Mus musculus Aars2 – Alanine--tRNA ligase, mitochondrial

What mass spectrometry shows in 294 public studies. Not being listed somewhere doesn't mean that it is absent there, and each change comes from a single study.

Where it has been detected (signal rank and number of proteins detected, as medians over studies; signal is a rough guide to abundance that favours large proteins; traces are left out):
• primary neurons	#1000 of 9200 (1 study)
• C2C12 myotubes	#820 of 5300 (2 studies, 240 to 1400)
• MIN6 cells	#1300 of 8300 (1 study)
• NSC-34 cells	#1300 of 6300 (1 study)
• colon epithelium (Mus musculus with Citrobacter rodentium)	#1400 of 6300 (1 study)
• N9 microglia	#1700 of 6300 (1 study)
• Th17 cells	#1700 of 6000 (1 study)
• KP-1 cells	#1400 of 3600 (1 study)
• heart left ventricle	#1700 of 5000 (3 studies, 1400 to 2500)
• cardiomyocytes	#1900 of 5800 (2 studies, 1400 to 2300)
• CGR8 cells	#1900 of 6000 (1 study)
• cardiac outflow tract	#2000 of 6200 (1 study)
• activated CD4+ T cells	#1800 of 4600 (2 studies, 1400 to 2200)
• KPK cells	#1600 of 3700 (1 study)
• embryo	#2000 of 5400 (2 studies, 1300 to 2700)
• brown adipose tissue	#1900 of 4700 (8 studies, middle half 1700 to 2600)
• hepatoma cells	#2600 of 8600 (1 study)
• spinal cord macrophages	#2600 of 8400 (1 study)
• heart	#2100 of 4700 (17 studies, middle half 1500 to 3000)
• hepatocytes	#2600 of 7100 (2 studies, 2600 to 2700)
• ML-1 cells	#2600 of 7000 (1 study)
• fibroblasts	#2800 of 7900 (1 study)
• somites	#2800 of 7500 (1 study)
• mini-oocytes	#2500 of 6000 (1 study)
• Neuro-2a cells	#2800 of 7200 (2 studies, 2600 to 3000)
• full-grown oocytes	#2200 of 4200 (1 study)
• colon epithelial cells	#2800 of 6800 (3 studies, 1900 to 3500)
• dorsal root ganglion	#3200 of 8800 (2 studies, 2500 to 3900)
• head	#2600 of 5800 (1 study)
• skeletal muscle	#2800 of 6500 (3 studies, 1500 to 3300)
• retinal progenitor cells	#2400 of 4700 (1 study)
• anterior presomitic mesoderm	#3000 of 7500 (1 study)
• MII oocytes	#2600 of 5200 (2 studies, 1500 to 3600)
• small intestine epithelium	#2500 of 4900 (1 study)
• posterior presomitic mesoderm	#3000 of 7400 (1 study)
• embryonic stem cells	#2600 of 5300 (19 studies, middle half 2100 to 3000)
• embryo head	#3100 of 7400 (1 study)
• cortical neurons	#3000 of 6700 (2 studies)
• neural stem cells	#3000 of 6500 (2 studies, 2600 to 3400)
• iKras PDAC cells	#2600 of 5100 (1 study)
• left ventricle	#2600 of 4900 (4 studies, 2100 to 2800)
• NIH-3T3 cells	#3000 of 6200 (4 studies, 2400 to 3100)
• retina	#2900 of 6000 (4 studies, 2300 to 3600)
• kidney	#2900 of 5800 (18 studies, middle half 2600 to 3500)
• oocytes	#2600 of 4700 (2 studies, 2300 to 2900)
• osteoclasts	#2200 of 3400 (1 study)
• LM3 cells	#2900 of 5800 (1 study)
• B16-F10 cells	#3300 of 7400 (1 study)
• hippocampal neurons	#3400 of 8000 (1 study)
• thalamus	#3600 of 8800 (1 study)
• cortical astrocytes	#3100 of 6500 (1 study)
• right ventricle	#2700 of 4900 (3 studies, 2400 to 2700)
• MH22a cells	#3100 of 6300 (1 study)
• bone marrow-derived macrophages	#3400 of 7800 (1 study)
• subcutaneous adipose tissue	#3600 of 8700 (1 study)
• liver	#3000 of 5700 (48 studies, middle half 2300 to 3500)
• blood progenitor cells	#3600 of 8300 (1 study)
• induced regulatory T cells	#2400 of 3800 (1 study)
• primary myoblasts	#2800 of 5000 (2 studies, 2000 to 3700)
• distal colon	#3100 of 6000 (1 study)
• blastocyst	#2700 of 4400 (3 studies, 2200 to 3900)
• left atrium	#2900 of 5300 (2 studies, 2400 to 3400)
• proximal colon	#3100 of 5900 (1 study)
• right atrium	#3000 of 5500 (2 studies, 2400 to 3600)
• T cells	#3300 of 6500 (2 studies, 3000 to 3600)
• B cells	#3500 of 7500 (1 study)
• kidney medullary cells	#2700 of 4200 (1 study)
• round spermatids	#3200 of 6100 (2 studies, 2900 to 3600)
• glomerulus	#3500 of 7200 (2 studies, 3400 to 3700)
• bone marrow inflammatory monocytes	#3400 of 6700 (1 study)
• diaphragm	#3300 of 6100 (1 study)
• spermatocytes	#3500 of 7000 (1 study)
• dentate gyrus	#2900 of 4700 (1 study)
• J774A.1 cells	#3300 of 5900 (1 study)
• LLC cells	#3100 of 5500 (1 study)
• ileum	#3300 of 6100 (1 study)
• thymus	#3800 of 7800 (3 studies, 2100 to 4500)
• IMG microglial cells	#3800 of 7700 (2 studies, 3500 to 4000)
• brain	#3600 of 7100 (14 studies, middle half 3200 to 4000)
• neuroblastoma tumor	#3900 of 8200 (2 studies, 3000 to 4800)
• RAW264.7 cells	#3300 of 5700 (2 studies, 2700 to 3900)
• hematopoietic progenitor cells	#3500 of 6600 (1 study)
• Ba/F3 cells	#3200 of 5300 (2 studies, 3000 to 3300)
• intestinal crypts	#2800 of 4100 (1 study)
• intestinal organoids	#3200 of 5300 (2 studies, 2900 to 3500)
• C2C12 cells	#3400 of 6100 (2 studies, 2900 to 3900)
• gastric epithelial cells	#2900 of 4400 (1 study)
• visceral adipose tissue	#4100 of 8700 (1 study)
• neural retina	#3500 of 6200 (2 studies, 3400 to 3600)
• soleus muscle	#3100 of 5000 (3 studies, 2300 to 3200)
• cerebral cortex	#3600 of 6700 (4 studies, 3300 to 4700)
• GT1-7 cells	#2900 of 4200 (1 study)
• spleen	#4100 of 8400 (4 studies, 3300 to 5300)
• hippocampus	#3300 of 5500 (7 studies, 2100 to 4500)
• cerebellum	#3700 of 7000 (2 studies, 3500 to 3900)
• lymph node T cells	#3700 of 7000 (1 study)
• stomach	#3900 of 7700 (3 studies, 3300 to 5200)
• striatum	#4100 of 8300 (2 studies, 3000 to 5300)
• activated B cells	#4000 of 7800 (2 studies)
• kidney tubules	#3500 of 6100 (2 studies, 3300 to 3800)
• embryonic fibroblasts	#3800 of 6800 (11 studies, middle half 3300 to 4300)
• ovary	#4100 of 7900 (1 study)
• cortical neurons (Mus musculus with West Nile virus)	#3200 of 4800 (1 study)
• mIMCD-3 cells	#3300 of 5100 (2 studies, 2900 to 3700)
• podocytes	#4100 of 7400 (1 study)
• spinal cord neural stem cells	#3500 of 5400 (1 study)
• pancreatic cancer organoids	#3400 of 5100 (1 study)
• spermatogonia	#4100 of 7300 (1 study)
• Th2 cells	#4000 of 7200 (2 studies, 3700 to 4400)
• lung	#4600 of 9100 (2 studies, 3000 to 6200)
• gastruloids	#3400 of 5000 (1 study)
• BMA3.1A7 cells	#3600 of 5500 (1 study)
• gonadal white adipocytes	#4300 of 7600 (1 study)
• large intestine	#4200 of 7300 (1 study)
• embryonic cerebral cortex	#3900 of 6200 (2 studies, 3500 to 4300)
• intestinal epithelial cells	#4300 of 7300 (1 study)
• lung adenocarcinoma cells	#3700 of 5500 (1 study)
• BV-2 cells	#4000 of 6200 (3 studies, 3300 to 4800)
• intestine	#3900 of 6000 (2 studies, 3000 to 4800)
• astrocytes	#4000 of 6200 (1 study)
• pancreatic islets	#4700 of 8500 (2 studies, 4500 to 4900)
• CD8+ T cells	#4200 of 6800 (8 studies, middle half 3700 to 4500)
• E0771 cells	#4000 of 6000 (1 study)
• cancer-associated fibroblasts	#3800 of 5500 (1 study)
• testis	#4400 of 7200 (5 studies, 2700 to 6500)
• tenocytes	#4200 of 6200 (1 study)
• glomeruli	#5300 of 9700 (1 study)
• pancreatic cancer cells	#4600 of 7100 (1 study)
• adipose tissue	#4400 of 6500 (1 study)
• pluripotent stem cells	#4600 of 7000 (1 study)
• brain endothelial cells	#4800 of 7200 (1 study)
• CD4+ T cells	#4800 of 7100 (3 studies, 4400 to 5400)
• kidney glomerulus	#5400 of 8800 (1 study)
• colon	#5600 of 9400 (2 studies, 5300 to 6000)
• spinal cord stem cell cultures	#5200 of 7700 (1 study)
• forebrain	#5200 of 7600 (1 study)

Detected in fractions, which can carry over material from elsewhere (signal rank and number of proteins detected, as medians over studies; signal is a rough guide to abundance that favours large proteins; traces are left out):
• brain, peptide fraction (molecular weight cut-off filtrate)	#140 of 680 (1 study)
• heart, mitochondria	#410 of 2100 (2 studies, 300 to 520)
• brown adipose tissue, mitochondria	#750 of 4300 (1 study)
• cerebral cortex, synaptosomes	#1000 of 8100 (1 study)
• hippocampus, synaptosomes	#1100 of 8100 (1 study)
• heart left ventricle, soluble fraction	#1300 of 5500 (1 study)
• bone marrow, membranes	#1900 of 8900 (1 study)
• mesothelial cells, membranes	#1600 of 6000 (1 study)
• cerebral cortex, cytosol	#2400 of 8200 (1 study)

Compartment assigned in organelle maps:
• mitochondrion	cortical neurons, primary neurons, kidney, liver, tibialis anterior muscle, E14TG2a cells

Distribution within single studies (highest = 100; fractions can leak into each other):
• kidney 100, thymus 39, spleen 6
• dorsal spinal cord 100, dorsal root ganglion 14, paw skin 9, sciatic nerve 2
• fractions of 4T1 cells: blebbisomes 100, motile vesicles 20, 2800 g pellet 8, large extracellular vesicles 6

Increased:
• LPS and IL-4 (24 h) vs naive — CD19+ B cells sorted from lymph nodes of adult C57BL/6 mice — 2.2x (n=3)
• anti-CD40 + IL-4 (40 h) vs naive — B cells purified from lymph nodes of adult C57BL/6 mice — 3.4x (n=3)
• anti-IgM (40 h) vs naive — B cells purified from lymph nodes of adult C57BL/6 mice — 3x (n=3)
• anti-IgM + anti-CD40 (40 h) vs naive — B cells purified from lymph nodes of adult C57BL/6 mice — 3.6x (n=3)
• anti-IgM + anti-CD40 + IL-4 (40 h) vs naive — B cells purified from lymph nodes of adult C57BL/6 mice — 4.6x (n=3)
• anti-IgM + IL-4 (40 h) vs naive — B cells purified from lymph nodes of adult C57BL/6 mice — 4.7x (n=3)
• 12 weeks high-fat diet vs chow diet, in wild type — brown adipose tissue of mice — 1.3x (n=4)
• CD3/CD28 stimulation for 48 h vs not stimulated, Foxk1 knockout — CD8+ T cells from wild-type mice — 1.8x (n=4)
• CYLD-deficient vs wild-type, day 4 of reprogramming — mouse embryonic fibroblasts and early iPSC colonies during reprogramming with Yamanaka factors — 1.7x (n=3)
• day 3 vs day 0 of reprogramming, wild-type — mouse embryonic fibroblasts and early iPSC colonies during reprogramming with Yamanaka factors — 2x (n=3)
• CHIR99021 only (PD0325901 withdrawn) for 1 day vs 2iL — mouse E14Tg2a embryonic stem cells — 1.5x (n=3)
• Ssbp1 knockout vs control — ultrapure mitochondria isolated from hearts of 17-week-old mice — 1.6x (n=5)
• Polrmt knockout vs control — Percoll-purified mitochondria from hearts of mice — 2.4x (n=9)
• Tfam knockout vs control — Percoll-purified mitochondria from hearts of mice — 3.3x (n=2)
• Mterf4 knockout vs control — Percoll-purified mitochondria from hearts of mice — 2.7x (n=4)
• Lrpprc knockout vs control — Percoll-purified mitochondria from hearts of mice — 3.4x (n=3)
• Twnk knockout vs control — Percoll-purified mitochondria from hearts of mice — 3.3x (n=3)
• ethanol vs untreated, in Bbs4 knockout cells — mouse kidney medullary (KM) cells — quantified only in Bbs4 KO EtOH (n=3)
• liver-specific Lonp1 knockout vs wild type — liver of mice — 2.1x (n=3)
• Ndufs4 knockout vs non-targeting control — allograft tumors of mouse melanoma cells grown in C57BL/6 mice — 1.4x (n=4)
• homozygous Gpatch11 exon 4 deletion mutant vs wild type — retina of Gpatch11 wild-type and mutant mice, total lysate (input) — 2.1x (n=4)
• early diplotene vs late pachytene spermatocytes — sorted male germ cells from mouse testis — 1.5x (n=3)
• cold (5 °C) vs thermoneutral (30 °C), 3 weeks — subcutaneous white adipose tissue of male C57BL/6J mice — 2.7x (n=5)

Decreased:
• Usp30 knockout vs wild type, both restimulated with anti-CD3 for 4.5 h — in vitro activated cytotoxic T lymphocytes from mouse, maintained in IL-2 — 2.2x (n=4)
• Usp30 knockout vs wild type, both restimulated with anti-CD3 for 4.5 h plus cycloheximide — in vitro activated cytotoxic T lymphocytes from mouse, maintained in IL-2 — 3.3x (n=4)
• epiblast-like cells (48 h differentiation) vs naive embryonic stem cells, both wild type — epiblast-like cells differentiated for 48 h from mouse J1 embryonic stem cells vs naive mouse J1 embryonic stem cells cultured in 2i/LIF — 1.5x (n=3)
• 48 h vs 0 h — mouse embryonic stem cell-derived gastruloids — 2x (n=3)
• 72 h vs 0 h — mouse embryonic stem cell-derived gastruloids — 1.7x (n=3)
• AAV wild-type Rbm20 vs PBS, in wild-type mice — hearts of mice — 1.4x (n=4)
• day 4 neutrophils vs day 0 progenitors, control cells — neutrophils differentiated from mouse Hoxb8 cells for 4 days vs mouse Hoxb8 cell-derived progenitors, before differentiation — 2.2x (n=3)
• Neisseria OMVs (50 µg/mL, 24 h) vs PBS — mouse macrophages in culture — 1.5x (n=3)
• IgE and IL-4 vs untreated — cultured primary mouse mast cells — 1.9x (n=4)
• IL-4 and IL-33 vs untreated — cultured primary mouse mast cells — 1.6x (n=4)
• IgE, IL-4 and IL-33 vs untreated — cultured primary mouse mast cells — 2.4x (n=4)
• Pkp2 conditional knockout vs control — right ventricle of mice — 1.3x (n=5)
• round spermatids vs late diplotene spermatocytes — sorted male germ cells from mouse testis — 1.6x (n=3)

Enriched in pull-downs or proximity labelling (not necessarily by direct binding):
• TMEM192-3xHA anti-HA LysoIP vs untagged background, cells expressing human APOE3 — anti-HA lysosome immunoprecipitates from mouse Neuro-2a neuroblastoma cells — 17x (n=3)
• SSBP1 antibody vs PABPC1 antibody — antibody-guided proximity-labeling pull-downs from mouse RAW264.7 macrophage cells — 3x (n=3)

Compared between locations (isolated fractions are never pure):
• dorsal spinal cord vs dorsal root ganglia — Mus musculus — 7x higher (n=6)
• kidney vs brain — Mus musculus — 1.4x higher (n=2)
• kidney vs liver, ZT4 — Mus musculus nuclear extract — 1.8x lower (n=3)
• liver vs brain — Mus musculus — 1.6x higher (n=2)
• liver vs brain — Mus musculus — 1.4x higher (n=2)
• lung vs kidney — Mus musculus — quantified only in kidney (n=3)
• lung vs liver, ZT10 — Mus musculus nuclear extract — 4.3x lower (n=3)
• right atrium vs right ventricle — heart tissue of mice — 1.9x lower (n=3)
• thymus vs spleen — Mus musculus — 5.3x higher (n=3)